== PRRX1 – Paired related homeobox 1 in Bos taurus [A0A3Q1LMJ0] ==

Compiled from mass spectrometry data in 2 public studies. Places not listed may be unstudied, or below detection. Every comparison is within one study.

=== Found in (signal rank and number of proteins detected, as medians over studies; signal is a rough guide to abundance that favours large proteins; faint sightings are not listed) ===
- myoblasts | rank 1400 of 4800 (1 study)
- MDBK cells | rank 1600 of 3100 (1 study)
- MDBK cells (Bos taurus with Caprine alphaherpesvirus 1) | rank 1800 of 3100 (1 study)

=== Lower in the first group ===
- conventional differentiation medium vs undifferentiated myoblasts in myoblast medium — primary bovine myoblast lines derived from skeletal muscle and expanded in culture — 1.4x (n=2)